LGALS3 – Galectin in Gallus gallus

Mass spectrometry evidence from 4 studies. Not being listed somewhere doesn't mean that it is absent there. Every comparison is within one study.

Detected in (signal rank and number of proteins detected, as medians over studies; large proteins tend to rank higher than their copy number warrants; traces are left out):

bursa of Fabricius (Gallus gallus with Reticuloendotheliosis virus) [rank 3000 of 5600 (1 study)]
liver [rank 3600 of 5300 (1 study)]

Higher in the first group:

day 15 vs day 1 of chondrogenic culture — chondrogenic micromass cultures from chicken embryonic limb bud chondroprogenitor cells — quantified only in Day 15 (n=3)
day 6 vs day 1 of chondrogenic culture — chondrogenic micromass cultures from chicken embryonic limb bud chondroprogenitor cells — quantified only in Day 6 (n=3)

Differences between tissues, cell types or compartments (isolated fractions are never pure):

migrasomes (collagen) vs cell body — Gallus gallus embryo cells — 1.3× lower (n=3)
migrasomes (trypsin) vs cell body — Gallus gallus embryo cells — 2.3× lower (n=2)